## BORCS5, BLOC-1-related complex subunit 5, Homo sapiens (entries 1 to 152 of 304)

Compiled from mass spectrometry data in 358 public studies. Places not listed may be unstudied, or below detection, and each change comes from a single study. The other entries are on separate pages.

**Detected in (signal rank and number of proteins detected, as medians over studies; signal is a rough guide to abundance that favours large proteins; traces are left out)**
  DKFZ-BT40 cells | #1100 of 5600 (1 study)
  soleus muscle | #1100 of 5800 (1 study)
  DKFZ-BT66 cells | #1200 of 5700 (1 study)
  iPSC-derived macrophages | #1500 of 5300 (3 studies, 1400 to 1700)
  breast | #2000 of 7300 (1 study)
  retinal pigment epithelium | #2100 of 7100 (1 study)
  leukemic stem/progenitor cells | #2300 of 7800 (1 study)
  iPSC-derived dopaminergic neurons | #2500 of 8800 (1 study)
  A549 cells (Homo sapiens with Influenza A virus) | #2500 of 8800 (2 studies, 1900 to 3100)
  mammary xenograft tumor (Homo sapiens with Mus musculus) | #2500 of 8100 (1 study)
  NCI-H660 cells | #2800 of 9500 (1 study)
  exocrine pancreas | #2200 of 5800 (2 studies, 1900 to 2600)
  OPM-2 cells | #2700 of 8100 (1 study)
  colon mucosa | #2100 of 4900 (1 study)
  mature monocyte-derived dendritic cells | #1900 of 3800 (1 study)
  skin organoid epidermis | #2600 of 7100 (1 study)
  CD8+ T cells | #1700 of 2900 (1 study)
  pancreatic islets | #2600 of 6900 (1 study)
  dermal fibroblasts | #2400 of 5800 (5 studies, 1500 to 3900)
  mobilized peripheral blood CD34+ cells | #2800 of 8300 (1 study)
  blood neutrophils | #2000 of 4000 (6 studies, 1700 to 3300)
  neural stem cells | #2900 of 8400 (2 studies, 2200 to 3700)
  MM.1S cells | #2700 of 6800 (5 studies, 1600 to 4400)
  iPSC-derived neural cells | #3000 of 8300 (1 study)
  LNCaP cells | #2700 of 6600 (3 studies, 2200 to 4000)
  neutrophils | #1900 of 3100 (4 studies, 920 to 2000)
  microglia | #2900 of 7200 (1 study)
  neurons | #2600 of 5800 (1 study)
  MRC-5 cells | #2600 of 5900 (1 study)
  monocyte-derived macrophages | #2700 of 5800 (2 studies, 2400 to 2900)
  MRC-5 cells (Homo sapiens with Simian adenovirus Y25 with Severe acute respiratory syndrome coronavirus 2) | #2700 of 5900 (1 study)
  glioblastoma cells | #3300 of 8700 (2 studies, 2400 to 4100)
  double-positive cells | #2700 of 5800 (1 study)
  cultured adipocytes | #2700 of 6000 (1 study)
  keratinocytes | #2500 of 4900 (1 study)
  CD4+ T cells | #3100 of 7700 (2 studies, 2300 to 3900)
  T-REx-293 cells | #3400 of 8900 (1 study)
  NB1 cells | #3300 of 8300 (2 studies, 3200 to 3300)
  aortic endothelial cells | #3300 of 8600 (1 study)
  iPSC-derived midbrain dopaminergic neurons | #3000 of 6800 (2 studies, 2800 to 3100)
  prostate cancer cells | #3500 of 9600 (1 study)
  CD8+ CAR-T cells | #2900 of 6400 (1 study)
  Flp-In 293 cells | #3200 of 7700 (1 study)
  HMy2.C1R cells | #3200 of 7700 (1 study)
  H441 cells | #3200 of 7700 (2 studies, 2800 to 3700)
  A549 cells (Homo sapiens with Simian adenovirus Y25 with Severe acute respiratory syndrome coronavirus 2) | #3000 of 6400 (1 study)
  articular chondrocytes | #3200 of 7200 (1 study)
  myotubes | #2600 of 4800 (1 study)
  neural progenitor cells | #3300 of 7300 (3 studies, 2700 to 3700)
  substantia nigra | #2800 of 5200 (1 study)
  stratum corneum | #2300 of 3500 (1 study)
  blood outgrowth endothelial cells | #3600 of 8300 (1 study)
  PC-3 cells | #3600 of 8300 (2 studies, 3500 to 3600)
  iPSC-derived microglia | #3100 of 6500 (1 study)
  head and neck squamous cell carcinoma tumor | #3800 of 9200 (1 study)
  left ventricle | #3200 of 6700 (2 studies, 2000 to 4400)
  GSC456 glioblastoma stem cells | #3300 of 7000 (1 study)
  monocyte-derived mature dendritic cells | #2500 of 3900 (1 study)
  telencephalic organoids | #3000 of 5900 (1 study)
  U-87 MG cells | #3500 of 7900 (2 studies, 2100 to 5000)
  adrenal gland | #3300 of 6900 (2 studies, 2400 to 4200)
  LP-1 cells | #3600 of 8100 (1 study)
  liver endothelial cells | #3700 of 8400 (1 study)
  fibroblasts (Homo sapiens with Murine respirovirus) | #3400 of 7300 (1 study)
  H1299 cells | #3500 of 7500 (2 studies, 2400 to 4600)
  A549 cells | #3500 of 7400 (14 studies, middle half 3200 to 4100)
  umbilical vein endothelial cells | #3300 of 6500 (1 study)
  white matter | #3400 of 6900 (1 study)
  prefrontal cortex | #3700 of 8500 (1 study)
  carotid atherosclerotic plaque | #2700 of 4400 (1 study)
  HAP1 cells | #3600 of 7600 (5 studies, 2400 to 4700)
  coronary artery smooth muscle cells | #2600 of 4000 (1 study)
  lung endothelial cells | #3800 of 8500 (1 study)
  LS1034 cells | #3700 of 7900 (1 study)
  cardiac endothelial cells | #3800 of 8400 (1 study)
  gingival fibroblasts (Homo sapiens with Human alphaherpesvirus 1) | #3000 of 5200 (1 study)
  MV4-11 cells | #3600 of 7400 (3 studies, 2300 to 4800)
  cerebral organoids | #3600 of 7700 (2 studies, 3400 to 3900)
  iPSC-derived cardiomyocytes | #4400 of 11000 (1 study)
  fibroblasts | #3200 of 6000 (2 studies, 3100 to 3400)
  HUVEC | #4000 of 8900 (2 studies, 3800 to 4200)
  cholangiocytes | #3700 of 7500 (1 study)
  jejunal enteroids | #3500 of 6700 (1 study)
  HEK293 Flp-In cells | #3900 of 8400 (1 study)
  mature monocyte-derived dendritic cells (Homo sapiens with human herpesvirus 1) | #2600 of 3800 (1 study)
  endothelial colony forming cells | #3900 of 8300 (1 study)
  macrophages | #2700 of 3900 (1 study)
  MD55A3 cells | #3700 of 7700 (1 study)
  KM12 cells | #3500 of 6700 (1 study)
  kidney endothelial cells | #4000 of 8500 (1 study)
  stem cell-derived islets | #3000 of 4700 (1 study)
  medulloblastoma | #3900 of 8200 (1 study)
  MDA-MB-468 cells | #4500 of 11000 (1 study)
  SK-MEL-28 cells | #4500 of 11000 (1 study)
  brain endothelial cells | #4000 of 8500 (1 study)
  synovial fibroblasts | #3400 of 6000 (1 study)
  medulloblastoma tumor | #4000 of 8300 (1 study)
  induced neurons | #3900 of 7600 (3 studies, 3800 to 4100)
  peripheral blood mononuclear cells | #3500 of 6300 (3 studies, 2900 to 4500)
  ovarian clear cell carcinoma cells | #3500 of 6100 (1 study)
  breast tumor | #3600 of 6700 (1 study)
  Flp-In T-REx 293 cells | #4100 of 8300 (1 study)
  CD4+ CAR-T cells | #3200 of 5100 (1 study)
  THP-1 cells | #3700 of 6700 (2 studies, 2800 to 4500)
  bone marrow mesenchymal stromal cells | #3400 of 5800 (1 study)
  HEK293T cells | #3800 of 7200 (16 studies, middle half 3000 to 4100)
  CA1 region of hippocampus | #3300 of 5300 (1 study)
  EBC-1 cells | #3200 of 5000 (2 studies, 1900 to 4400)
  AC16 cells | #3600 of 6500 (2 studies, 3100 to 4200)
  glioma stem cells | #4200 of 8500 (2 studies, 3800 to 4600)
  1321N1 cells | #4800 of 11000 (1 study)
  Jurkat cells | #3800 of 6800 (9 studies, middle half 2900 to 4000)
  ARPE-19 cells | #4200 of 8300 (1 study)
  iPSC-derived neuronal cells | #4000 of 7600 (1 study)
  BE(2)-C cells | #4000 of 7400 (1 study)
  GAMG cells | #3800 of 6600 (1 study)
  HEK293 cells | #3900 of 7200 (22 studies, middle half 3600 to 4500)
  pancreatic tumor | #4200 of 8200 (2 studies, 4100 to 4300)
  THP-1 macrophages | #3500 of 5600 (2 studies, 3100 to 3800)
  colon | #3200 of 4800 (1 study)
  A375 cells | #4200 of 8000 (5 studies, 2000 to 5000)
  testis | #3500 of 5700 (1 study)
  granulosa cells | #3500 of 5700 (1 study)
  U2OS cells | #4100 of 7600 (7 studies, 1100 to 4800)
  pancreatic neuroendocrine neoplasm | #3900 of 7000 (1 study)
  MCF10A cells | #4000 of 7400 (3 studies, 4000 to 4700)
  lymphoma cell lines | #4500 of 9100 (1 study)
  VCaP cells | #4000 of 7100 (1 study)
  AML cells | #3800 of 6300 (2 studies, 3200 to 4300)
  Ramos cells | #3800 of 6600 (1 study)
  CD4+CCR6+ T cells | #3300 of 5000 (1 study)
  MEG-01 cells | #4100 of 7300 (2 studies, 3700 to 4400)
  memory T cells | #3500 of 5500 (1 study)
  HMC3 cells | #4300 of 8100 (2 studies, 3400 to 5200)
  urothelial cells | #4100 of 7500 (1 study)
  Huh7 cells | #4500 of 9000 (4 studies, 3800 to 4800)
  urothelial cells (Homo sapiens with BK polyomavirus) | #4200 of 7500 (1 study)
  organotypic epidermis | #3900 of 6700 (1 study)
  kidney tubular epithelial cells | #4600 of 9200 (1 study)
  pancreas | #3800 of 6200 (1 study)
  GP2d cells | #4000 of 6700 (1 study)
  hTERT RPE-1 cells | #4100 of 7100 (3 studies, 2300 to 4700)
  AMO-1 cells | #3500 of 5300 (1 study)
  MIA PaCa-2 cells | #4000 of 6900 (4 studies, 3700 to 5900)
  SK-N-BE(2) cells | #4000 of 6600 (2 studies, 3700 to 4200)
  LNCaP AI cells | #4000 of 6700 (1 study)
  PSN1 cells | #4600 of 8900 (1 study)
  22Rv1 cells | #4100 of 7000 (2 studies, 3900 to 4400)
  HFFF-TERT fibroblasts (Homo sapiens with Human betaherpesvirus 5) | #4300 of 7800 (1 study)
  aortic smooth muscle cells | #3600 of 5300 (1 study)
  colorectal tumor | #4900 of 10000 (1 study)
  HepG2 cells | #4300 of 7700 (5 studies, 2600 to 5700)